== PTI12 (PTI1-like tyrosine-protein kinase 2) in Arabidopsis thaliana [O49339] ==

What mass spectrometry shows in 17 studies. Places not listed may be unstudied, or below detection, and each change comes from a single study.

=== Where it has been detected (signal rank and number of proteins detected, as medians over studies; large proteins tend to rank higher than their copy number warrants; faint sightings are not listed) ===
- root | rank 1200 of 5700 (6 studies, 830 to 2300)
- shoot | rank 2200 of 6000 (3 studies, 1700 to 2300)
- seedling | rank 2500 of 5200 (4 studies, 1900 to 4100)
- whole plant | rank 4800 of 8400 (2 studies, 3700 to 5900)

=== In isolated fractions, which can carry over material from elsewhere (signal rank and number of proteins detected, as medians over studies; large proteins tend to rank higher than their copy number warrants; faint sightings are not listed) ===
- root, plasma membrane | rank 170 of 4800 (1 study)
- cultured cells, clathrin-coated vesicles | rank 390 of 3400 (1 study)

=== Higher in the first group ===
- 24 h white light vs 0 h (etiolated), in whole seedlings of Arabidopsis thaliana Col-0 grown 3 days in the dark: 2.6-fold (n=3)
- 48 h white light vs 0 h (etiolated), in whole seedlings of Arabidopsis thaliana Col-0 grown 3 days in the dark: 6.7-fold (n=3)
- 72 h white light vs 0 h (etiolated), in whole seedlings of Arabidopsis thaliana Col-0 grown 3 days in the dark: 9.2-fold (n=3)
- 96 h white light vs 0 h (etiolated), in whole seedlings of Arabidopsis thaliana Col-0 grown 3 days in the dark: 6.1-fold (n=3)
- nitrogen starvation vs control with nitrogen, in Arabidopsis thaliana Col-0 plants: 2.1-fold (n=4)
- nitrogen starvation vs control with nitrogen, in atg5 knockout, in Arabidopsis thaliana plants: 4.8-fold (n=4)
- nitrogen starvation vs control with nitrogen, in atg7 knockout, in Arabidopsis thaliana plants: 1.6-fold (n=4)

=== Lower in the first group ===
- 150 mM NaCl for 2 days vs untreated, in Col-0, in seedlings of Arabidopsis thaliana Col-0: 2-fold (n=3)

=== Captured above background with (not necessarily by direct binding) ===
- TurboID-YFP-LTI6b pull-down vs untagged rhm1-1 background, in streptavidin pull-downs from biotin-treated rhm1-1 mutant seedlings expressing TurboID-YFP-LTI6b vs streptavidin pull-downs from biotin-treated rhm1-1 mutant seedlings without TurboID construct: 5.2-fold (n=3)
- NRL5-miniTurbo pull-down vs promoter-only YFP-miniTurbo, both on control plates, in miniTurbo proximity-labelling pull-downs from Arabidopsis thaliana seedlings: 5.9-fold (n=6)
- NRL5 P335L-miniTurbo pull-down vs promoter-only YFP-miniTurbo, both on control plates, in miniTurbo proximity-labelling pull-downs from Arabidopsis thaliana seedlings: 3.7-fold (n=6)

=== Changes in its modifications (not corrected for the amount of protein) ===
- S14 and/or S17 phosphorylation (O49339): phosphate vs phosphate-starved, in Arabidopsis thaliana suspension cell cultures: 2.6-fold lower (n=4)